Mus musculus tRNA-splicing endonuclease subunit Sen34 (Tsen34)

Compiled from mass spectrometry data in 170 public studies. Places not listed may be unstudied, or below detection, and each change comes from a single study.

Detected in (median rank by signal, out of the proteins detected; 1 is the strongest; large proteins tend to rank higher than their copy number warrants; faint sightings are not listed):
  spinal cord neural stem cells — no. 1400 of 5400 (1 study)
  neuroblastoma tumor — no. 1800 of 8200 (2 studies, 1700 to 2000)
  spinal cord stem cell cultures — no. 1900 of 7700 (1 study)
  pancreatic cancer cells — no. 1800 of 7100 (1 study)
  fetal liver HSPCs — no. 1400 of 3800 (1 study)
  lens fiber cells — no. 1100 of 2300 (1 study)
  C2C12 cells — no. 2100 of 7200 (1 study)
  retinal progenitor cells — no. 1800 of 4700 (1 study)
  cardiac outflow tract — no. 2100 of 6200 (1 study)
  intestinal crypts — no. 1800 of 4100 (1 study)
  muscle satellite cells — no. 1500 of 2700 (1 study)
  muscle stem cells — no. 2400 of 6900 (1 study)
  Hepa 1-6 cells — no. 2300 of 6100 (2 studies, 1000 to 3600)
  primary myoblasts — no. 2300 of 6000 (1 study)
  pancreatic epithelial cells — no. 2200 of 5400 (1 study)
  GT1-7 cells — no. 2000 of 4200 (1 study)
  anterior presomitic mesoderm — no. 2700 of 7500 (1 study)
  head — no. 2400 of 5800 (1 study)
  somites — no. 2700 of 7500 (1 study)
  embryonic cerebral cortex — no. 2500 of 6200 (2 studies, 1600 to 3300)
  blood progenitor cells — no. 2900 of 8300 (1 study)
  pancreatic islets — no. 3000 of 8400 (3 studies, 2900 to 3600)
  ML-1 cells — no. 2800 of 7000 (1 study)
  retina — no. 2900 of 7300 (3 studies, 2800 to 4900)
  posterior presomitic mesoderm — no. 3000 of 7400 (1 study)
  mammary tumor cells — no. 1800 of 2700 (1 study)
  embryo — no. 2700 of 5700 (1 study)
  embryonic stem cells — no. 2600 of 5300 (19 studies, middle half 2100 to 2900)
  bEnd.3 cells — no. 2600 of 5300 (2 studies, 2300 to 2900)
  NCU10K cells — no. 2100 of 3600 (1 study)
  neocortex — no. 2600 of 5100 (1 study)
  IMG microglial cells — no. 3200 of 8100 (1 study)
  preMegE bone marrow progenitors — no. 2300 of 4200 (1 study)
  B16-F10 cells — no. 3200 of 7400 (1 study)
  mini-oocytes — no. 2900 of 6000 (1 study)
  gonadal adipose tissue — no. 3000 of 6400 (1 study)
  preCFU-E bone marrow progenitors — no. 2500 of 4400 (1 study)
  gastruloids — no. 2700 of 5000 (1 study)
  small cell lung cancer cells — no. 2900 of 5700 (1 study)
  Neuro-2a cells — no. 3300 of 7200 (2 studies, 2300 to 4300)
  immortalized macrophages — no. 2700 of 4900 (1 study)
  immortalized bone marrow-derived macrophages — no. 2300 of 3500 (3 studies, 2100 to 3100)
  Pfa1 cells — no. 2500 of 4100 (1 study)
  pluripotent stem cells — no. 3400 of 7000 (1 study)
  embryonic fibroblasts — no. 3300 of 6800 (14 studies, middle half 2900 to 3900)
  spermatocytes — no. 3400 of 7000 (1 study)
  CLU177 cells — no. 2600 of 4100 (1 study)
  iKras PDAC cells — no. 2900 of 5100 (1 study)
  B cells — no. 3400 of 7000 (2 studies, 2800 to 4100)
  CD4+ T cells — no. 3200 of 5900 (2 studies, 3100 to 3300)
  NIH-3T3 cells — no. 3100 of 5700 (5 studies, 2400 to 4000)
  LM3 cells — no. 3200 of 5800 (1 study)
  CD8+ T cells — no. 3600 of 7100 (5 studies, 2400 to 4400)
  Th2 cells — no. 3600 of 7200 (2 studies, 2900 to 4300)
  ovary — no. 3800 of 7900 (1 study)
  MIN6 cells — no. 3900 of 8300 (1 study)
  soleus muscle — no. 3000 of 4800 (1 study)
  skin fibroblasts — no. 3200 of 5400 (1 study)
  heart — no. 3400 of 6000 (2 studies, 2900 to 3900)
  pancreatic cancer organoids — no. 3100 of 5100 (1 study)
  Hoxb8 progenitor cells — no. 3000 of 4800 (1 study)
  spermatogonia — no. 3400 of 5900 (2 studies, 3100 to 3700)
  activated B cells — no. 3900 of 7800 (2 studies, 3400 to 4400)
  bone marrow inflammatory monocytes — no. 3600 of 6700 (1 study)
  kidney — no. 4100 of 8200 (3 studies, 3600 to 6800)
  hippocampal neurons — no. 4000 of 8000 (1 study)
  Th17 cells — no. 3500 of 6000 (1 study)
  fibroblasts — no. 3700 of 6400 (2 studies, 2500 to 4800)
  CGR8 cells — no. 3600 of 6000 (1 study)
  pancreas — no. 4100 of 7900 (1 study)
  glomeruli — no. 4600 of 9700 (1 study)
  lung — no. 4200 of 7900 (5 studies, 1500 to 4900)
  distal colon — no. 3700 of 6000 (1 study)
  ileum — no. 3800 of 6100 (1 study)
  proximal colon — no. 3700 of 5900 (1 study)
  intestine — no. 4300 of 7800 (2 studies, 3800 to 4800)
  hepatoma cells — no. 4500 of 8600 (1 study)
  hippocampus — no. 4300 of 7800 (2 studies, 3700 to 4900)
  podocytes — no. 4200 of 7400 (1 study)
  hematopoietic progenitor cells — no. 4000 of 6600 (1 study)
  mIMCD3 cells — no. 3600 of 5400 (1 study)
  liver — no. 4200 of 7200 (7 studies, 3000 to 6500)
  lung tumor — no. 3700 of 5500 (1 study)
  brain endothelial cells — no. 4300 of 7200 (1 study)
  BV-2 cells — no. 4000 of 6200 (3 studies, 3800 to 5200)
  cerebral cortex — no. 4700 of 7900 (2 studies, 3800 to 5600)
  stomach — no. 4800 of 8000 (2 studies, 4500 to 5100)
  testis — no. 5300 of 9600 (2 studies, 4800 to 5700)
  colon — no. 5200 of 9400 (2 studies, 4500 to 5900)
  MH22a cells — no. 4300 of 6300 (1 study)
  brain — no. 4600 of 7200 (2 studies, 3700 to 5500)
  cytotoxic T cells — no. 4400 of 6700 (2 studies, 4200 to 4700)
  MutuDC cells — no. 4400 of 6400 (1 study)
  embryo head — no. 4800 of 7400 (1 study)
  microglia — no. 5100 of 8300 (2 studies, 3700 to 6500)
  skeletal muscle — no. 4900 of 7500 (2 studies, 4300 to 5400)
  thymus — no. 5100 of 8000 (1 study)
  spleen — no. 5300 of 8500 (4 studies, 4200 to 5900)
  T cells — no. 5100 of 7400 (1 study)

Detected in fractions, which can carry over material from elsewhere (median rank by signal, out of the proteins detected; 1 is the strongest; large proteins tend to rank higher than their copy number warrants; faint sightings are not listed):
  C2C12 cells, cytoplasm — no. 1700 of 6900 (1 study)

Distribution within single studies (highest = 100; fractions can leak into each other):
  microglia 100, BV-2 cells 41, cultured microglia 16
  gonadal adipose tissue 100, subcutaneous white adipose tissue 93, bone marrow 65, large intestine 46, down to liver 32
  fractions of neural stem cells: cytosol 100, whole 87, nucleus 37

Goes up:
  Ybx1 shRNA knockdown vs non-targeting shRNA — mouse Ba/F3 pro-B cells expressing JAK2 V617F — 1.5-fold (n=4)
  Ant2 knockout vs wild type — CD8 T cells from spleen of mice — quantified only in Ant2 knockout (n=5)
  72 h vs 0 h — mouse embryonic stem cell-derived gastruloids — 1.7-fold (n=3)
  96 h vs 0 h — mouse embryonic stem cell-derived gastruloids — 1.9-fold (n=3)
  120 h vs 0 h — mouse embryonic stem cell-derived gastruloids — 2.3-fold (n=3)
  Pam3CSK4 priming then transfected lipid IVa vs untreated — immortalized bone-marrow-derived macrophages from mice — 2-fold (n=3)
  liver-specific Lonp1 knockout vs wild type — liver of mice — 1.8-fold (n=3)
  hepatocyte-specific Atg7 knockout vs control — cytoplasmic fraction of livers from 3-month-old C57BL/6 mice — 1.9-fold

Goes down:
  4 weeks vs 1 week of age — brain of C57BL/6J mice — 1.8-fold (n=9)
  CYLD-deficient vs wild-type, day 3 of reprogramming — mouse embryonic fibroblasts and early iPSC colonies during reprogramming with Yamanaka factors — 1.9-fold (n=3)
  CYLD-deficient vs wild-type, day 4 of reprogramming — mouse embryonic fibroblasts and early iPSC colonies during reprogramming with Yamanaka factors — 1.6-fold (n=3)
  200 nM halofuginone (5 h) vs untreated, in eIF2α A/A cells — mouse embryonic fibroblasts with non-phosphorylatable eIF2α (S51A, A/A) — 1.3-fold (n=2)
  2iL to serum/LIF for 3 days vs 2iL — mouse E14Tg2a embryonic stem cells — 1.9-fold (n=3)
  Elp3 knockout vs control, both with 50 nM rapamycin — mouse EPP2 pancreatic cancer cells with doxycycline-induced Cas9 — 1.5-fold (n=5)
  day 4 neutrophils vs day 0 progenitors, control cells — neutrophils differentiated from mouse Hoxb8 cells for 4 days vs mouse Hoxb8 cell-derived progenitors, before differentiation — 1.7-fold (n=3)
  LPS (6 h) vs untreated — immortalized mouse macrophages (wild type) — 1.5-fold (n=3)
  4 weeks vs 1 week of age — kidney of C57BL/6J mice — 1.8-fold (n=10)
  Neisseria OMVs (50 µg/mL, 24 h) vs PBS — mouse macrophages in culture — 1.8-fold (n=3)
  IgE and IL-4 vs untreated — cultured primary mouse mast cells — 1.9-fold (n=4)
  osmotic stress (sucrose 450 mosm/L, 24 h) vs control medium, both mock transfected — mouse embryonic fibroblast (MEF) cells — 2.7-fold (n=5)
  osmotic stress (sucrose 450 mosm/L, 24 h) vs control medium, both Bpgm knockdown — mouse embryonic fibroblast (MEF) cells — 3.3-fold (n=5)
  cycloheximide vs control — mouse NIH/3T3 fibroblasts — 2.2-fold (n=4)
  IFN-γ and LPS (24 h) vs untreated — mouse RAW264.7 macrophage cell line — 3.1-fold (n=3, technical repeats)
  LPS vs untreated, in ROSA control knockout cells — RAW264.7-Dox-Cas9 mouse macrophage cells with Cas9 induced by doxycycline — 1.5-fold (n=3)
  early diplotene vs late pachytene spermatocytes — sorted male germ cells from mouse testis — 2.6-fold (n=3)

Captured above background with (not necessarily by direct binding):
  HA-IKZF1 wild-type pull-down vs control cells pull-down — anti-HA pull-downs from mouse B3 pre-B cells — quantified only in IKZF1 wild type (n=3)
  wild-type Morc3-3xFLAG rescue pull-down vs untagged control pull-down — anti-FLAG pull-downs from crosslinked chromatin of mouse embryonic stem cells — quantified only in Morc3 wt rescue (n=3)
  RACK2 pull-down vs beads without RACK2, both with 10 uM KIKIC peptide — pull-downs with avidin beads from mouse liver lysate — 2.9-fold (n=2)
  5' triphosphate ssRNA vs 5' hydroxyl ssRNA — nucleic acid affinity pull-downs from lysates of mouse RAW 264.7 macrophages — quantified only in ssRNA-PPP (n=4)
  5' triphosphate dsRNA vs 5' hydroxyl dsRNA — nucleic acid affinity pull-downs from lysates of mouse RAW 264.7 macrophages — quantified only in dsRNA-PPP (n=4)

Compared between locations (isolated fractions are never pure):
  nucleus vs whole cell input — mouse neural stem cells — 2.3-fold lower (n=4)
  nucleus vs cytosol — mouse neural stem cells — 2.7-fold lower (n=4)